**Rattus norvegicus Acad9 Complex I assembly factor ACAD9, mitochondrial**

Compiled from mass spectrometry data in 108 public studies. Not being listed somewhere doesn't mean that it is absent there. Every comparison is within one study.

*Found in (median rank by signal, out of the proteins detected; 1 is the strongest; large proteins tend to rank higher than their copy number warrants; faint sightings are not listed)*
  Sertoli cells | rank 55 of 4400 (1 study)
  left ventricle | rank 240 of 5400 (1 study)
  left atrium | rank 280 of 5600 (1 study)
  right ventricle | rank 210 of 3200 (2 studies, 210 to 220)
  right atrium | rank 300 of 5700 (1 study)
  heart ventricle | rank 190 of 2100 (1 study)
  heart left ventricle | rank 340 of 3300 (5 studies, 100 to 470)
  spermatocytes | rank 440 of 4300 (1 study)
  heart | rank 310 of 2100 (13 studies, middle half 220 to 380)
  heart primordium | rank 640 of 7200 (1 study)
  primitive heart tube | rank 660 of 7100 (1 study)
  medial prefrontal cortex | rank 530 of 4500 (1 study)
  frontal cortex | rank 610 of 5800 (2 studies, 380 to 840)
  R28 cells | rank 520 of 4200 (1 study)
  lateral septum | rank 510 of 3800 (1 study)
  neurointermediate lobe of pituitary | rank 760 of 7400 (2 studies, 640 to 890)
  cortical neurons | rank 570 of 3300 (2 studies, 540 to 590)
  cardiomyocyte-neuron co-culture | rank 500 of 2500 (1 study)
  kidney tubules | rank 800 of 5900 (1 study)
  liver microtissues | rank 310 of 880 (1 study)
  medial amygdala | rank 710 of 4500 (1 study)
  oligodendrocyte precursor cells | rank 620 of 3400 (1 study)
  cerebellar white matter | rank 750 of 4900 (1 study)
  liver | rank 620 of 3300 (12 studies, middle half 530 to 830)
  cerebellum molecular layer | rank 780 of 5100 (1 study)
  hippocampus | rank 760 of 4200 (10 studies, middle half 540 to 1000)
  neocortex | rank 670 of 3300 (1 study)
  INS-1 832/13 cells | rank 670 of 3200 (1 study)
  spermatids | rank 790 of 4200 (1 study)
  glomerulus | rank 960 of 6200 (1 study)
  atrial cardiomyocytes | rank 820 of 4400 (1 study)
  nucleus accumbens | rank 1000 of 5900 (2 studies, 510 to 1500)
  cardiomyocytes | rank 850 of 4000 (3 studies, 330 to 1400)
  kidney | rank 1100 of 6200 (4 studies, 720 to 1700)
  INS-1E cells | rank 1200 of 6300 (2 studies, 950 to 1400)
  cultured neuronal cells | rank 1200 of 6300 (1 study)
  brain | rank 880 of 3300 (7 studies, 530 to 1500)
  testis | rank 1000 of 4400 (2 studies, 750 to 1300)
  cerebral cortex | rank 1000 of 3900 (1 study)
  astrocytes | rank 990 of 3700 (1 study)
  biotube graft | rank 680 of 1600 (1 study)
  spinal cord | rank 1400 of 6200 (3 studies, 860 to 2200)
  thymus | rank 1100 of 3800 (1 study)
  plantaris muscle | rank 600 of 1100 (1 study)
  RCS cells | rank 1000 of 3400 (1 study)
  ependymal cells | rank 620 of 1100 (1 study)
  INS-1 cells | rank 1300 of 5000 (1 study)
  NR8383 cells | rank 1400 of 6000 (1 study)
  cochlea | rank 850 of 2000 (1 study)
  lung | rank 1800 of 7600 (2 studies, 1100 to 2400)
  bone marrow mesenchymal stromal cells | rank 1800 of 7300 (1 study)
  submandibular gland | rank 1400 of 4700 (1 study)
  prostate | rank 1400 of 3900 (1 study)
  ovary | rank 1100 of 2400 (1 study)
  cardiac fibroblasts | rank 1200 of 2800 (1 study)
  trigeminal ganglion | rank 1700 of 4800 (1 study)
  primary hepatocytes | rank 1100 of 2200 (1 study)
  spinal dorsal horn | rank 1100 of 1700 (1 study)
  PC12 cells | rank 1700 of 3600 (1 study)
  skeletal muscle | rank 2000 of 3400 (1 study)

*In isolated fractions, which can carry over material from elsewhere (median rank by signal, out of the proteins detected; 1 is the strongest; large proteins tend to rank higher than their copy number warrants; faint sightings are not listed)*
  frontal cortex, synaptosomes | rank 230 of 6700 (1 study)
  cultured neurons, membranes | rank 160 of 2300 (1 study)
  kidney, mitochondria | rank 110 of 810 (1 study)
  right ventricle, mitochondria | rank 210 of 2500 (1 study)
  L6 myoblasts, membranes | rank 340 of 6200 (1 study)
  prefrontal cortex, synaptosomes | rank 220 of 1800 (1 study)
  prefrontal cortex, cytosol | rank 180 of 1200 (2 studies)
  heart, mitochondria | rank 170 of 790 (1 study)
  hippocampus, synaptoneurosomes | rank 380 of 3800 (1 study)
  hippocampus, synaptosomes | rank 290 of 2100 (1 study)
  INS-1E cells, membranes | rank 790 of 9300 (1 study)
  INS-1E cells, nucleus | rank 800 of 9300 (1 study)
  striatum, membranes | rank 560 of 2400 (1 study)
  liver, microsomes | rank 1000 of 5400 (1 study)

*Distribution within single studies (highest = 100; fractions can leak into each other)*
  right ventricle 100, left ventricle 82, left atrium 52, right atrium 46
  testis 100, kidney 77, skeletal muscle 50, lung 41
  fractions of INS-1E cells: nucleus 100, membranes 71, whole 35

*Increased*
  angiotumoroid (tumor cells plus microvascular fragments) vs microvascular fragment spheroid — angiotumoroids of primary rat breast tumor cells co-cultured with adipose-derived microvascular fragments in low-attachment culture vs spheroids of rat adipose-derived microvascular fragments grown in low-attachment culture — 2-fold (n=4)

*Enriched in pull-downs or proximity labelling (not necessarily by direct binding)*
  PDE2A2-mCherry pull-down vs mCherry alone — RFP-Trap pull-downs from neonatal rat ventricular myocytes — quantified only in PDE2A2 bait (n=3)
  PDE3A1-mCherry pull-down vs mCherry alone — RFP-Trap pull-downs from neonatal rat ventricular myocytes — quantified only in PDE3A1 bait (n=3)

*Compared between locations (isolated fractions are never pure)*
  cardiac fibroblasts vs cardiomyocytes — Rattus norvegicus — 2-fold lower (n=3)
  membrane fraction vs total lysate — Rattus norvegicus INS-1E cells — 1.5-fold higher (n=3)
  nucleus vs total lysate — Rattus norvegicus INS-1E cells — 2.7-fold higher (n=3)
  kidney vs liver — Rattus norvegicus — 1.6-fold lower (n=3)
  left atrium vs left ventricle — heart tissue of rats — 1.6-fold lower (n=3)
  lung vs kidney — Rattus norvegicus — 2-fold lower (n=4)
  right atrium vs right ventricle — heart tissue of rats — 2-fold lower (n=3)